# PLIN4, Perilipin 4 in Bos taurus

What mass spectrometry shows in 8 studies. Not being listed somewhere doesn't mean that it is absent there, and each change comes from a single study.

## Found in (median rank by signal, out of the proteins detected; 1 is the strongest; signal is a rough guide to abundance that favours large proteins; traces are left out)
* foodcrust  no. 81 of 230 (1 study)
* skeletal muscle  no. 170 of 940 (1 study)
* longissimus thoracis muscle  no. 210 of 600 (1 study)
* arcuate nucleus  no. 1500 of 4300 (1 study)
* testis  no. 1700 of 4400 (1 study)
* kidney  no. 2400 of 5200 (1 study)

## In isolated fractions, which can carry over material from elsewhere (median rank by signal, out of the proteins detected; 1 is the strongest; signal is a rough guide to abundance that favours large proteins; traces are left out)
* heart, mitochondria  no. 550 of 3500 (1 study)

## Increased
* conventional differentiation medium vs undifferentiated myoblasts in myoblast medium, in primary bovine myoblast lines derived from skeletal muscle and expanded in culture: 4.1× (n=2)